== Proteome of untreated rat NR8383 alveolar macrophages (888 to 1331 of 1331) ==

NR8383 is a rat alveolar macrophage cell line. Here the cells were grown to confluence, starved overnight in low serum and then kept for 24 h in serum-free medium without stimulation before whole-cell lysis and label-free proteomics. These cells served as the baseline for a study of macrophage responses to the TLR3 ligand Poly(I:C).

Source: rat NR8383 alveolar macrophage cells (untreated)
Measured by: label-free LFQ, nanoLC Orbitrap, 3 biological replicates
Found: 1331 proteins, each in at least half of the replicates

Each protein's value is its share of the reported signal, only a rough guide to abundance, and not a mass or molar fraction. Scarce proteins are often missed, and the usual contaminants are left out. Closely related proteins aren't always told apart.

rank	gene	name	amount (ppm)	detected_in
888	Hnrnpc	Heterogeneous nuclear ribonucleoprotein C	93	3/3
889	Agps	Alkyldihydroxyacetonephosphate synthase, peroxisomal	93	3/3
890	Rnf181	E3 ubiquitin-protein ligase RNF181	93	2/3
891	Trip12	E3 ubiquitin-protein ligase TRIP12	93	3/3
892	Ptpn23	Tyrosine-protein phosphatase non-receptor type 23	92	3/3
893	Rabif	Guanine nucleotide exchange factor MSS4	92	3/3
894	Eif2b4	Translation initiation factor eIF2B subunit delta	91	3/3
895	Picalm	Phosphatidylinositol-binding clathrin assembly protein	91	3/3
896	Slc4a2	Anion exchange protein 2	90	3/3
897	Lamtor1	Ragulator complex protein LAMTOR1	90	3/3
898	Cog7	Conserved oligomeric Golgi complex subunit 7	90	3/3
899	Gipc1	PDZ domain-containing protein GIPC1	90	3/3
900	Faf2	FAS-associated factor 2	90	3/3
901	Usp4	Ubiquitin carboxyl-terminal hydrolase 4	90	3/3
902	Tmem11	Transmembrane protein 11, mitochondrial	90	3/3
903	Dcxr	L-xylulose reductase	89	3/3
904	Prkar2a	cAMP-dependent protein kinase type II-alpha regulatory subunit	89	3/3
905	Fen1	Flap endonuclease 1	89	3/3
906	Mob1a	MOB kinase activator 1A	89	2/3
907	Gna13	Guanine nucleotide-binding protein subunit alpha-13	89	3/3
908	Gab2	GRB2-associated-binding protein 2	88	3/3
909	Itpr2	Inositol 1,4,5-trisphosphate-gated calcium channel ITPR2	88	3/3
910	Cpox	Oxygen-dependent coproporphyrinogen-III oxidase, mitochondrial	87	3/3
911	Uba5	Ubiquitin-like modifier-activating enzyme 5	87	3/3
912	Aup1	Lipid droplet-regulating VLDL assembly factor AUP1	86	3/3
913	Dohh	Deoxyhypusine hydroxylase	85	3/3
914	Rraga/RragB	Ras-related GTP-binding protein A	85	3/3
915	Hp1bp3	Heterochromatin protein 1-binding protein 3	85	3/3
916	Inpp4a	Inositol polyphosphate-4-phosphatase type I A	85	3/3
917	Plcb2	1-phosphatidylinositol 4,5-bisphosphate phosphodiesterase beta-2	84	3/3
918	Timm44	Mitochondrial import inner membrane translocase subunit TIM44	84	3/3
919	Smarca4	SWI/SNF-related matrix-associated actin-dependent regulator of chromatin subfamily A member 4	84	3/3
920	Ppp1r12a	Protein phosphatase 1 regulatory subunit 12A	83	3/3
921	Necap2	Adaptin ear-binding coat-associated protein 2	83	2/3
922	Emc2	ER membrane protein complex subunit 2	83	3/3
923	Washc2	WASH complex subunit 2	83	3/3
924	Exoc2	Exocyst complex component 2	82	3/3
925	Atg3	Ubiquitin-like-conjugating enzyme ATG3	82	2/3
926	Acadm	Medium-chain specific acyl-CoA dehydrogenase, mitochondrial	82	2/3
927	Galm	Galactose mutarotase	82	3/3
928	Cops3	COP9 signalosome complex subunit 3	82	3/3
929	Eogt	EGF domain-specific O-linked N-acetylglucosamine transferase	82	3/3
930	Tkfc	Triokinase/FMN cyclase	82	3/3
931	Aifm1	Apoptosis-inducing factor 1, mitochondrial	81	3/3
932	Ogt	UDP-N-acetylglucosamine--peptide N-acetylglucosaminyltransferase 110 kDa subunit	81	3/3
933	Gnas/Gnal	Guanine nucleotide-binding protein G(s) subunit alpha isoforms short	81	3/3
934	Oasl	2'-5'-oligoadenylate synthase-like protein 1	81	3/3
935	Slc12a9	Solute carrier family 12 member 9	80	3/3
936	Tbc1d2	TBC1 domain family member 2A	80	3/3
937	Smu1	WD40 repeat-containing protein SMU1	80	3/3
938	Adrm1	Proteasomal ubiquitin receptor ADRM1	80	3/3
939	Cdc37	Hsp90 co-chaperone Cdc37	79	3/3
940	Oxct1	Succinyl-CoA:3-ketoacid coenzyme A transferase 1, mitochondrial	79	3/3
941	Raver1	Ribonucleoprotein PTB-binding 1	78	3/3
942	Arpp19	cAMP-regulated phosphoprotein 19	78	3/3
943	Snx27	Sorting nexin-27	78	3/3
944	Dcps	m7GpppX diphosphatase	77	3/3
945	Tm9sf4	Transmembrane 9 superfamily member 4	77	3/3
946	Erlin2	Erlin-2	77	3/3
947	Adam17	Disintegrin and metalloproteinase domain-containing protein 17	77	3/3
948	Nudt19	Acyl-coenzyme A diphosphatase NUDT19	76	3/3
949	Tmem109	Voltage-gated monoatomic cation channel TMEM109	76	2/3
950	Man2a1	Alpha-mannosidase 2	75	2/3
951	Dync1li1	Cytoplasmic dynein 1 light intermediate chain 1	75	3/3
952	Rock2	Rho-associated protein kinase 2	75	3/3
953	Ttc39b	Tetratricopeptide repeat protein 39B	75	3/3
954	Atp1b3	Sodium/potassium-transporting ATPase subunit beta-3	74	3/3
955	Esd	S-formylglutathione hydrolase	74	3/3
956	Stx8	Syntaxin-8	74	3/3
957	Kpna1/Kpna5	Importin subunit alpha-5	74	3/3
958	Tuba4a	Tubulin alpha-4A chain	73	3/3
959	Stat5b	Signal transducer and activator of transcription 5B	73	3/3
960	Prkar2b	cAMP-dependent protein kinase type II-beta regulatory subunit	73	3/3
961	Hnrnpl	Heterogeneous nuclear ribonucleoprotein L	73	3/3
962	Hspbp1	Hsp70-binding protein 1	73	3/3
963	Gnl1	Guanine nucleotide-binding protein-like 1	72	3/3
964	Tomm34	Mitochondrial import receptor subunit TOM34	72	3/3
965	Auh	Methylglutaconyl-CoA hydratase, mitochondrial	72	3/3
966	Pmpcb	Mitochondrial-processing peptidase subunit beta	72	3/3
967	Arfgef2	Brefeldin A-inhibited guanine nucleotide-exchange protein 2	72	3/3
968	Elac2	Zinc phosphodiesterase ELAC protein 2	72	3/3
969	Rab11fip1	Rab11 family-interacting protein 1	71	3/3
970	Cdc42bpb	Serine/threonine-protein kinase MRCK beta	71	3/3
971	Lpcat1	Lysophosphatidylcholine acyltransferase 1	71	3/3
972	Abcc5	ATP-binding cassette sub-family C member 5	71	2/3
973	Stk24	Serine/threonine-protein kinase 24	71	3/3
974	Ubxn4	UBX domain-containing protein 4	71	2/3
975	Galk2	N-acetylgalactosamine kinase	71	3/3
976	Tsnax	Translin-associated protein X	70	3/3
977	Ociad1	OCIA domain-containing protein 1	70	3/3
978	Hmgcl	Hydroxymethylglutaryl-CoA lyase, mitochondrial	70	3/3
979	Cd59	CD59 glycoprotein	70	2/3
980	Sh3kbp1	SH3 domain-containing kinase-binding protein 1	70	3/3
981	Smarcd2	SWI/SNF-related matrix-associated actin-dependent regulator of chromatin subfamily D member 2	70	3/3
982	Exoc4	Exocyst complex component 4	70	3/3
983	Nrdc	Nardilysin	69	3/3
984	Pccb	Propionyl-CoA carboxylase beta chain, mitochondrial	69	3/3
985	Rpl3	Large ribosomal subunit protein uL3	69	3/3
986	Acy1a/Acy1b	Aminoacylase-1A	69	3/3
987	Cpne1	Copine-1	69	3/3
988	Lgmn	Legumain	69	3/3
989	Arrb1	Beta-arrestin-1	68	3/3
990	Emb	Embigin	68	3/3
991	Urod	Uroporphyrinogen decarboxylase	68	3/3
992	Ncln	BOS complex subunit NCLN	68	3/3
993	Pla2g4a	Cytosolic phospholipase A2	68	3/3
994	Thrap3	Thyroid hormone receptor-associated protein 3	68	3/3
995	Clcn7	H(+)/Cl(-) exchange transporter 7	67	3/3
996	Aacs	Acetoacetyl-CoA synthetase	67	3/3
997	Atp6ap2	Renin receptor	67	3/3
998	Marcks	Myristoylated alanine-rich C-kinase substrate	67	3/3
999	Mapk14	Mitogen-activated protein kinase 14	67	3/3
1000	Pde12	2',5'-phosphodiesterase 12	66	2/3
1001	Rpap3	RNA polymerase II-associated protein 3	66	3/3
1002	Cstf1	Cleavage stimulation factor subunit 1	66	3/3
1003	Uqcrfs1	Cytochrome b-c1 complex subunit Rieske, mitochondrial	66	3/3
1004	Cdk5	Cyclin-dependent kinase 5	66	3/3
1005	Lpcat2	Lysophosphatidylcholine acyltransferase 2	66	3/3
1006	Mybbp1a	Myb-binding protein 1A	65	3/3
1007	Rilpl2/Rilpl1	RILP-like protein 2	65	2/3
1008	Ncstn	Nicastrin	65	3/3
1009	Mccc1	Methylcrotonoyl-CoA carboxylase subunit alpha, mitochondrial	65	3/3
1010	Psph	Phosphoserine phosphatase	65	3/3
1011	Cyp20a1	Cytochrome P450 20A1	64	2/3
1012	Usp10	Ubiquitin carboxyl-terminal hydrolase 10	64	3/3
1013	Rab3gap2	Rab3 GTPase-activating protein non-catalytic subunit	64	3/3
1014	Srsf2	Serine/arginine-rich splicing factor 2	64	3/3
1015	Rps2	Small ribosomal subunit protein uS5	64	3/3
1016	Pfkfb1/Pfkfb4	6-phosphofructo-2-kinase/fructose-2,6-bisphosphatase 1	64	3/3
1017	Pdap1	28 kDa heat- and acid-stable phosphoprotein	63	3/3
1018	Mitf	Microphthalmia-associated transcription factor	63	3/3
1019	Arhgap17	Rho GTPase-activating protein 17	63	2/3
1020	Psmf1	Proteasome inhibitor PI31 subunit	63	3/3
1021	Chkb	Choline/ethanolamine kinase	63	3/3
1022	Ago2	Protein argonaute-2	62	3/3
1023	Ppp4r1	Serine/threonine-protein phosphatase 4 regulatory subunit 1	62	3/3
1024	Strn	Striatin	62	2/3
1025	Ube4a	Ubiquitin conjugation factor E4 A	62	2/3
1026	Dync1i2	Cytoplasmic dynein 1 intermediate chain 2	62	3/3
1027	Arl3	ADP-ribosylation factor-like protein 3	61	3/3
1028	Ric8a	Chaperone Ric-8A	61	3/3
1029	Cops2	COP9 signalosome complex subunit 2	60	3/3
1030	Dars2	Aspartate--tRNA ligase, mitochondrial	60	3/3
1031	Slc27a1	Long-chain fatty acid transport protein 1	60	3/3
1032	Slc25a1	Tricarboxylate transport protein, mitochondrial	60	3/3
1033	Ampd2	AMP deaminase 2	60	3/3
1034	Trpm2	Transient receptor potential cation channel subfamily M member 2	59	2/3
1035	Abhd5	1-acylglycerol-3-phosphate O-acyltransferase ABHD5	59	3/3
1036	Rps7	Small ribosomal subunit protein eS7	59	3/3
1037	Ctps2	CTP synthase 2	59	3/3
1038	Ech1	Delta(3,5)-Delta(2,4)-dienoyl-CoA isomerase, mitochondrial	59	2/3
1039	Acat2	Acetyl-CoA acetyltransferase, cytosolic	59	3/3
1040	Vps36	Vacuolar protein-sorting-associated protein 36	58	3/3
1041	Hint3	Adenosine 5'-monophosphoramidase HINT3	58	3/3
1042	Tbrg4	FAST kinase domain-containing protein 4	58	3/3
1043	Zc3hav1	Zinc finger CCCH-type antiviral protein 1	58	3/3
1044	Elavl1	ELAV-like protein 1	58	3/3
1045	Q5U2Q3	Ester hydrolase C11orf54 homolog	58	3/3
1046	Naaa	N-acylethanolamine-hydrolyzing acid amidase	57	3/3
1047	Vps28	Vacuolar protein sorting-associated protein 28 homolog	57	3/3
1048	Uchl3	Ubiquitin carboxyl-terminal hydrolase isozyme L3	57	3/3
1049	Tap1	Antigen peptide transporter 1	57	3/3
1050	Matr3	Matrin-3	57	3/3
1051	Tcea1	Transcription elongation factor A protein 1	57	3/3
1052	Fah	Fumarylacetoacetase	57	3/3
1053	Trmt61a	tRNA (adenine(58)-N(1))-methyltransferase catalytic subunit TRMT61A	56	3/3
1054	Inppl1	Phosphatidylinositol 3,4,5-trisphosphate 5-phosphatase 2	56	3/3
1055	Prkar1a	cAMP-dependent protein kinase type I-alpha regulatory subunit	56	3/3
1056	Gls	Glutaminase kidney isoform, mitochondrial	56	3/3
1057	Smad2/Smad3/Smad9	Mothers against decapentaplegic homolog 2	56	3/3
1058	Aak1	AP2-associated protein kinase 1	56	2/3
1059	Akap2	A-kinase anchor protein 2	55	3/3
1060	Ide	Insulin-degrading enzyme	55	2/3
1061	Plcd1	1-phosphatidylinositol 4,5-bisphosphate phosphodiesterase delta-1	54	2/3
1062	Arhgef6	Rho guanine nucleotide exchange factor 6	54	3/3
1063	Pip4k2c	Phosphatidylinositol 5-phosphate 4-kinase type-2 gamma	54	3/3
1064	Fcgr2	Low affinity immunoglobulin gamma Fc region receptor II	54	3/3
1065	Nudt5	ADP-sugar pyrophosphatase	54	2/3
1066	Ptpn11	Tyrosine-protein phosphatase non-receptor type 11	54	3/3
1067	Adprh	ADP-ribosylhydrolase ARH1	54	3/3
1068	Vps33a	Vacuolar protein sorting-associated protein 33A	54	3/3
1069	Arrdc1	Arrestin domain-containing protein 1	54	2/3
1070	Kif2a	Kinesin-like protein KIF2A	54	3/3
1071	Gps1	COP9 signalosome complex subunit 1	54	3/3
1072	Pigs	GPI-anchor transamidase component PIGS	53	2/3
1073	Ddx21	Nucleolar RNA helicase 2	53	3/3
1074	Pdlim7	PDZ and LIM domain protein 7	53	3/3
1075	Rala	Ras-related protein Ral-A	52	3/3
1076	Cnp	2',3'-cyclic-nucleotide 3'-phosphodiesterase	52	3/3
1077	Cnbp	CCHC-type zinc finger nucleic acid binding protein	52	3/3
1078	Pecr	Peroxisomal trans-2-enoyl-CoA reductase	52	3/3
1079	Lypla2	Acyl-protein thioesterase 2	52	2/3
1080	Pi4ka	Phosphatidylinositol 4-kinase alpha	52	3/3
1081	Smc3	Structural maintenance of chromosomes protein 3	51	3/3
1082	Cc2d1b	Coiled-coil and C2 domain-containing protein 1B	51	3/3
1083	Golga2	Golgin subfamily A member 2	51	3/3
1084	Exoc5	Exocyst complex component 5	51	3/3
1085	Plrg1	Pleiotropic regulator 1	51	3/3
1086	Mtor	Serine/threonine-protein kinase mTOR	50	3/3
1087	Neu1	Sialidase-1	50	3/3
1088	Gk	Glycerol kinase	50	2/3
1089	Sdcbp	Syntenin-1	50	3/3
1090	Klc1	Kinesin light chain 1	50	3/3
1091	Psmb4	Proteasome subunit beta type-4	50	3/3
1092	Elp1	Elongator complex protein 1	50	3/3
1093	Crkl	Crk-like protein	49	3/3
1094	Ugt1a7	UDP-glucuronosyltransferase 1A7	49	3/3
1095	Snx17	Sorting nexin-17	49	3/3
1096	Stx5	Syntaxin-5	49	3/3
1097	Chd8/Chd6	Chromodomain-helicase-DNA-binding protein 8	49	3/3
1098	Acap2	Arf-GAP with coiled-coil, ANK repeat and PH domain-containing protein 2	49	3/3
1099	Ncdn	Neurochondrin	49	3/3
1100	Mrpl23	Large ribosomal subunit protein uL23m	49	3/3
1101	Parp1	Poly [ADP-ribose] polymerase 1	49	3/3
1102	Capns1	Calpain small subunit 1	48	3/3
1103	Golga5	Golgin subfamily A member 5	48	3/3
1104	Ilf3	Interleukin enhancer-binding factor 3	48	3/3
1105	Cul5	Cullin-5	48	3/3
1106	Oas1a	2'-5'-oligoadenylate synthase 1A	48	3/3
1107	Eloc	Elongin-C	48	3/3
1108	Ssrp1	FACT complex subunit SSRP1	47	2/3
1109	Ssbp1	Single-stranded DNA-binding protein, mitochondrial	47	3/3
1110	Rpl9	Large ribosomal subunit protein uL6	47	3/3
1111	Qki	KH domain-containing RNA-binding protein QKI	46	3/3
1112	Ppp4c	Serine/threonine-protein phosphatase 4 catalytic subunit	46	3/3
1113	Ccdc93	Coiled-coil domain-containing protein 93	46	3/3
1114	Csde1	Cold shock domain-containing protein E1	46	2/3
1115	Nrp2	Neuropilin-2	46	3/3
1116	Cdk1	Cyclin-dependent kinase 1	46	2/3
1117	Macroh2a1	Core histone macro-H2A.1	46	2/3
1118	Bzw1	eIF5-mimic protein 2	46	3/3
1119	Hmgb1	High mobility group protein B1	46	3/3
1120	Fbxo7	F-box only protein 7	45	3/3
1121	Arhgap27	Rho GTPase-activating protein 27	45	3/3
1122	Psen1	Presenilin-1	45	3/3
1123	Nlrp3	NACHT, LRR and PYD domains-containing protein 3	45	3/3
1124	Trip10	Cdc42-interacting protein 4	44	2/3
1125	Ywhab	14-3-3 protein beta/alpha	44	3/3
1126	Brcc3	Lys-63-specific deubiquitinase BRCC36	44	3/3
1127	Fxr1	RNA-binding protein FXR1	44	3/3
1128	Bop1	Ribosome biogenesis protein BOP1	44	2/3
1129	Nup35	Nucleoporin NUP35	44	3/3
1130	Emc3	ER membrane protein complex subunit 3	44	3/3
1131	Dhodh	Dihydroorotate dehydrogenase (quinone), mitochondrial	44	3/3
1132	Rabggta	Geranylgeranyl transferase type-2 subunit alpha	44	3/3
1133	Tomm40	Mitochondrial import receptor subunit TOM40 homolog	43	2/3
1134	Tpmt	Thiopurine S-methyltransferase	43	3/3
1135	Hmox2	Heme oxygenase 2	43	3/3
1136	Rab8a	Ras-related protein Rab-8A	43	3/3
1137	Prpsap1	Phosphoribosyl pyrophosphate synthase-associated protein 1	43	2/3
1138	Rbm42	RNA-binding protein 42	43	3/3
1139	Npl	N-acetylneuraminate lyase	43	3/3
1140	Nfs1	Cysteine desulfurase	42	3/3
1141	Frmd8	FERM domain-containing protein 8	42	3/3
1142	Ndufv2	NADH dehydrogenase [ubiquinone] flavoprotein 2, mitochondrial	42	3/3
1143	Cyth1/Cyth3/Cyth2	Cytohesin-1	42	2/3
1144	Plod1	Procollagen-lysine,2-oxoglutarate 5-dioxygenase 1	42	3/3
1145	Vps29	Vacuolar protein sorting-associated protein 29	41	3/3
1146	Arl11	ADP-ribosylation factor-like protein 11	41	3/3
1147	Ist1	IST1 homolog	41	3/3
1148	Fahd1	Oxaloacetate tautomerase FAHD1, mitochondrial	41	2/3
1149	G6pc3	Glucose-6-phosphatase 3	41	3/3
1150	Nup93	Nuclear pore complex protein Nup93	41	2/3
1151	Pitpnm1	Membrane-associated phosphatidylinositol transfer protein 1	41	3/3
1152	Stk3	Serine/threonine-protein kinase 3	41	3/3
1153	Zfyve26	Zinc finger FYVE domain-containing protein 26	41	3/3
1154	Sh3bp1	SH3 domain-binding protein 1	40	3/3
1155	Hax1	HCLS1-associated protein X-1	40	3/3
1156	Nup155	Nuclear pore complex protein Nup155	40	3/3
1157	Decr2	Peroxisomal 2,4-dienoyl-CoA reductase [(3E)-enoyl-CoA-producing]	40	3/3
1158	Gsta3/Gsta5/Gsta2/…	Glutathione S-transferase alpha-3	40	3/3
1159	Rbmxrtl/Rbmxl1/Rbmx	RNA-binding motif protein, X chromosome retrogene-like	40	3/3
1160	Cog6	Conserved oligomeric Golgi complex subunit 6	40	3/3
1161	Gnpat	Dihydroxyacetone phosphate acyltransferase	39	3/3
1162	Bst1	ADP-ribosyl cyclase/cyclic ADP-ribose hydrolase 2	39	2/3
1163	Dek	Protein DEK	39	2/3
1164	Lcmt1	Leucine carboxyl methyltransferase 1	39	2/3
1165	Spryd4	SPRY domain-containing protein 4	39	3/3
1166	Myo5a	Unconventional myosin-Va	39	2/3
1167	Abhd12	Lysophosphatidylserine lipase ABHD12	38	3/3
1168	Rabep1	Rab GTPase-binding effector protein 1	38	2/3
1169	Sdhb	Succinate dehydrogenase [ubiquinone] iron-sulfur subunit, mitochondrial	38	3/3
1170	Map1a	Microtubule-associated protein 1A	38	2/3
1171	Bpnt1	3'(2'),5'-bisphosphate nucleotidase 1	38	3/3
1172	Snap23	Synaptosomal-associated protein 23	38	2/3
1173	Nt5e	5'-nucleotidase	37	3/3
1174	Gripap1	GRIP1-associated protein 1	37	3/3
1175	Dctn4	Dynactin subunit 4	37	3/3
1176	Cd2ap	CD2-associated protein	37	3/3
1177	Agpat4	1-acyl-sn-glycerol-3-phosphate acyltransferase delta	37	2/3
1178	Gne	Bifunctional UDP-N-acetylglucosamine 2-epimerase/N-acetylmannosamine kinase	37	3/3
1179	Pak1	Serine/threonine-protein kinase PAK 1	37	3/3
1180	Unc119	Protein unc-119 homolog A	36	2/3
1181	Cdc42	Cell division control protein 42 homolog	36	3/3
1182	Ppm1a	Protein phosphatase 1A	36	2/3
1183	Grk2/Grk3	Beta-adrenergic receptor kinase 1	35	3/3
1184	Rpl8	Large ribosomal subunit protein uL2	35	3/3
1185	Nae1	NEDD8-activating enzyme E1 regulatory subunit	35	3/3
1186	Eif3j	Eukaryotic translation initiation factor 3 subunit J	35	2/3
1187	Prune1	Exopolyphosphatase PRUNE1	35	3/3
1188	Fdxr	NADPH:adrenodoxin oxidoreductase, mitochondrial	35	3/3
1189	Dbi	Acyl-CoA-binding protein	35	3/3
1190	Mrpl11	Large ribosomal subunit protein uL11m	34	2/3
1191	Abcf3	ATP-binding cassette sub-family F member 3	34	3/3
1192	Pds5a	Sister chromatid cohesion protein PDS5 homolog A	33	3/3
1193	Gale	UDP-glucose 4-epimerase	33	2/3
1194	Gch1	GTP cyclohydrolase 1	33	3/3
1195	Strap	Serine-threonine kinase receptor-associated protein	33	3/3
1196	Nasp	Nuclear autoantigenic sperm protein	33	2/3
1197	Q6AY72	UPF0449 protein C19orf25 homolog	32	3/3
1198	Manf	Mesencephalic astrocyte-derived neurotrophic factor	32	3/3
1199	Ptpmt1	Phosphatidylglycerophosphatase and protein-tyrosine phosphatase 1	32	2/3
1200	Exoc7	Exocyst complex component 7	32	3/3
1201	Ncf1	Neutrophil cytosolic factor 1	32	2/3
1202	Mtfr1l	Mitochondrial fission regulator 1-like	31	3/3
1203	Cdipt	CDP-diacylglycerol--inositol 3-phosphatidyltransferase	31	3/3
1204	Puf60	Poly(U)-binding-splicing factor PUF60	31	2/3
1205	Psmb6	Proteasome subunit beta type-6	31	2/3
1206	Mpc2	Mitochondrial pyruvate carrier 2	31	3/3
1207	Cdc5l	Cell division cycle 5-like protein	31	3/3
1208	Gtf2b	Transcription initiation factor IIB	31	3/3
1209	Hspb1	Heat shock protein beta-1	31	2/3
1210	Cul3	Cullin-3	31	3/3
1211	Atad1	Outer mitochondrial transmembrane helix translocase	30	2/3
1212	Patl1	Protein PAT1 homolog 1	30	3/3
1213	Csnk2b	Casein kinase II subunit beta	29	3/3
1214	Srgap2	SLIT-ROBO Rho GTPase-activating protein 2	29	2/3
1215	Ndufa9	NADH dehydrogenase [ubiquinone] 1 alpha subcomplex subunit 9, mitochondrial	29	3/3
1216	Psma4	Proteasome subunit alpha type-4	29	3/3
1217	Trafd1	TRAF-type zinc finger domain-containing protein 1	29	3/3
1218	Aip	AH receptor-interacting protein	28	2/3
1219	P4ha1	Prolyl 4-hydroxylase subunit alpha-1	28	3/3
1220	Tars2	Threonine--tRNA ligase, mitochondrial	28	2/3
1221	Exoc8	Exocyst complex component 8	28	2/3
1222	Siae	Sialate O-acetylesterase	28	2/3
1223	Eif3h	Eukaryotic translation initiation factor 3 subunit H	27	3/3
1224	Ciao1	Probable cytosolic iron-sulfur protein assembly protein CIAO1	27	2/3
1225	Nudt3	Diphosphoinositol polyphosphate phosphohydrolase 1	27	2/3
1226	Gsk3a	Glycogen synthase kinase-3 alpha	27	3/3
1227	Ilf2	Interleukin enhancer-binding factor 2	27	2/3
1228	Yrdc	Threonylcarbamoyl-AMP synthase	26	3/3
1229	Dbnl	Drebrin-like protein	26	3/3
1230	Prrc2a	Protein PRRC2A	26	2/3
1231	Mfge8	Lactadherin	25	3/3
1232	Sar1b	Small COPII coat GTPase SAR1B	25	3/3
1233	Pex19	Peroxisomal biogenesis factor 19	25	3/3
1234	Golga4	Golgin subfamily A member 4	25	3/3
1235	Mcm6	DNA replication licensing factor MCM6	25	3/3
1236	Ndufs1	NADH-ubiquinone oxidoreductase 75 kDa subunit, mitochondrial	24	2/3
1237	Cyp27a1	Sterol 26-hydroxylase, mitochondrial	24	2/3
1238	Hacl1	2-hydroxyacyl-CoA lyase 1	24	2/3
1239	Acsf2	Medium-chain acyl-CoA ligase ACSF2, mitochondrial	24	3/3
1240	Hexim1	Protein HEXIM1	23	3/3
1241	Scpep1	Retinoid-inducible serine carboxypeptidase	23	3/3
1242	Ybx3	Y-box-binding protein 3	23	2/3
1243	Tmed2	Transmembrane emp24 domain-containing protein 2	23	3/3
1244	Abcd3	ATP-binding cassette sub-family D member 3	23	3/3
1245	Txndc12	Thioredoxin domain-containing protein 12	23	2/3
1246	Clpx	ATP-dependent clpX-like chaperone, mitochondrial	23	3/3
1247	Ralgapa2	Ral GTPase-activating protein subunit alpha-2	23	2/3
1248	Ssr1	Translocon-associated protein subunit alpha	23	3/3
1249	Ssb	Lupus La protein homolog	22	3/3
1250	Ctnnbl1	Beta-catenin-like protein 1	22	3/3
1251	Babam2	BRISC and BRCA1-A complex member 2	22	3/3
1252	Magoh	Protein mago nashi homolog	22	2/3
1253	Vkorc1l1	Vitamin K epoxide reductase complex subunit 1-like protein 1	22	3/3
1254	Pbxip1	Pre-B-cell leukemia transcription factor-interacting protein 1	21	3/3
1255	Pik3r4	Phosphoinositide 3-kinase regulatory subunit 4	21	3/3
1256	Cnot9	CCR4-NOT transcription complex subunit 9	21	3/3
1257	Ptbp3	Polypyrimidine tract-binding protein 3	21	2/3
1258	Optn	Optineurin	21	2/3
1259	Commd5	COMM domain-containing protein 5	21	3/3
1260	Slc44a1	Choline transporter-like protein 1	20	2/3
1261	Myo9b	Unconventional myosin-IXb	20	2/3
1262	Arfgap3	ADP-ribosylation factor GTPase-activating protein 3	20	2/3
1263	Usp7	Ubiquitin carboxyl-terminal hydrolase 7	20	2/3
1264	Arfgap2	ADP-ribosylation factor GTPase-activating protein 2	20	2/3
1265	Ca5b	Carbonic anhydrase 5B, mitochondrial	20	3/3
1266	Daglb	Diacylglycerol lipase-beta	19	3/3
1267	Dnmt1	DNA (cytosine-5)-methyltransferase 1	19	3/3
1268	Notch2	Neurogenic locus notch homolog protein 2	19	2/3
1269	Rnf40	E3 ubiquitin-protein ligase BRE1B	19	3/3
1270	Aagab	Alpha- and gamma-adaptin-binding protein p34	19	2/3
1271	Ola1	Obg-like ATPase 1	19	3/3
1272	Tor2a	Torsin-2A	18	3/3
1273	Elp2	Elongator complex protein 2	18	3/3
1274	Dhfr	Dihydrofolate reductase	18	3/3
1275	Fkbp8	Peptidyl-prolyl cis-trans isomerase FKBP8	18	3/3
1276	Prrc1	Protein PRRC1	17	2/3
1277	Akr7a3	Aldo-keto reductase family 7 member A3	17	2/3
1278	Mx1	Interferon-induced GTP-binding protein Mx1	17	3/3
1279	Vcpip1	Deubiquitinating protein VCPIP1	17	3/3
1280	Dkc1	H/ACA ribonucleoprotein complex subunit DKC1	17	3/3
1281	Rusf1	RUS family member 1	17	3/3
1282	Tecpr1	Tectonin beta-propeller repeat-containing protein 1	16	2/3
1283	Rab9a	Ras-related protein Rab-9A	16	3/3
1284	Spg7	Mitochondrial inner membrane m-AAA protease component paraplegin	16	2/3
1285	Gorasp2	Golgi reassembly-stacking protein 2	16	3/3
1286	Atp6v0d2	V-type proton ATPase subunit d 2	16	2/3
1287	Bud31	Protein BUD31 homolog	16	3/3
1288	Eif2d	Eukaryotic translation initiation factor 2D	15	3/3
1289	Acbd3	Golgi resident protein GCP60	15	2/3
1290	Qdpr	Dihydropteridine reductase	15	2/3
1291	Cmas	N-acylneuraminate cytidylyltransferase	15	3/3
1292	Rnf123	E3 ubiquitin-protein ligase RNF123	15	2/3
1293	Ppp1r10	Serine/threonine-protein phosphatase 1 regulatory subunit 10	15	3/3
1294	Rab31	Ras-related protein Rab-31	15	2/3
1295	Eci2	Enoyl-CoA delta isomerase 2	15	3/3
1296	Supv3l1	ATP-dependent RNA helicase SUPV3L1, mitochondrial	15	3/3
1297	Wdr7	WD repeat-containing protein 7	14	2/3
1298	Nat1/Nat2	Arylamine N-acetyltransferase 1	14	3/3
1299	Ryr1	Ryanodine receptor 1	14	2/3
1300	Srp54	Signal recognition particle subunit SRP54	14	2/3
1301	Rogdi	Protein rogdi homolog	14	3/3
1302	Rps26	Small ribosomal subunit protein eS26	14	2/3
1303	Sil1	Nucleotide exchange factor SIL1	14	3/3
1304	Ncbp1	Nuclear cap-binding protein subunit 1	13	3/3
1305	Minpp1	Multiple inositol polyphosphate phosphatase 1	13	3/3
1306	Thoc6	THO complex subunit 6 homolog	12	3/3
1307	H3-3b	Histone H3.1	12	2/3
1308	Slc44a2	Choline transporter-like protein 2	12	3/3
1309	Clpb	Mitochondrial disaggregase	12	2/3
1310	Decr1	2,4-dienoyl-CoA reductase [(3E)-enoyl-CoA-producing], mitochondrial	11	2/3
1311	Adar	Double-stranded RNA-specific adenosine deaminase	11	2/3
1312	Jmjd6	Bifunctional arginine demethylase and lysyl-hydroxylase JMJD6	11	2/3
1313	Ap5b1	AP-5 complex subunit beta-1	11	3/3
1314	Golph3/Golph3l	Golgi phosphoprotein 3	11	2/3
1315	Nf1	Neurofibromin	11	2/3
1316	Zw10	Centromere/kinetochore protein zw10 homolog	11	2/3
1317	Mrpl24	Large ribosomal subunit protein uL24m	11	2/3
1318	Trak2	Trafficking kinesin-binding protein 2	10	3/3
1319	Ankzf1	tRNA endonuclease ANKZF1	10	2/3
1320	Mrps7	Small ribosomal subunit protein uS7m	9.9	2/3
1321	Slc7a2	Cationic amino acid transporter 2	9.7	2/3
1322	Slc35f6	Solute carrier family 35 member F6	9.5	3/3
1323	Pofut1	GDP-fucose protein O-fucosyltransferase 1	9.3	2/3
1324	Ppfia3	Liprin-alpha-3	8.7	2/3
1325	Nbn	Nibrin	7.7	2/3
1326	Rapgef2	Rap guanine nucleotide exchange factor 2	7.7	2/3
1327	Tap2	Antigen peptide transporter 2	7.6	2/3
1328	Ndrg3	Protein NDRG3	7.2	2/3
1329	Ilkap	Integrin-linked kinase-associated serine/threonine phosphatase 2C	7	2/3
1330	Hsdl1	Inactive hydroxysteroid dehydrogenase-like protein 1	6.9	3/3
1331	Esrra/Esrrb	Steroid hormone receptor ERR1	5.9	3/3